## PSMD12, PCI domain-containing protein, Gallus gallus

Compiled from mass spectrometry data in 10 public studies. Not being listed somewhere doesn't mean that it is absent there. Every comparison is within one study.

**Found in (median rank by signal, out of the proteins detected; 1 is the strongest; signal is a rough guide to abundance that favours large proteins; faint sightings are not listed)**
• midbrain; rank 240 of 5800 (1 study)
• chondrogenic micromass culture; rank 460 of 5900 (1 study)
• DT40 cells; rank 520 of 5100 (2 studies, 340 to 700)
• brain; rank 960 of 6300 (1 study)
• embryonic fibroblasts; rank 790 of 2300 (1 study)
• liver; rank 1000 of 3300 (2 studies, 800 to 1200)
• breast muscle; rank 650 of 1300 (1 study)
• bursa of Fabricius (Gallus gallus with Reticuloendotheliosis virus); rank 3600 of 5600 (1 study)

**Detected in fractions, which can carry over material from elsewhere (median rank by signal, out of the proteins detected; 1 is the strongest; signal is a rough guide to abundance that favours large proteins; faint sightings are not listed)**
• DT40 cells, chromatin; rank 1500 of 5700 (1 study)

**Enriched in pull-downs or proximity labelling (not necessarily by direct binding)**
• anti-GFP pull-down of PCM1-GFP vs IgG control pull-down — pull-downs of centriolar satellites from sucrose gradient fractions of chicken DT40 cells expressing PCM1-GFP — 4.4× (n=5)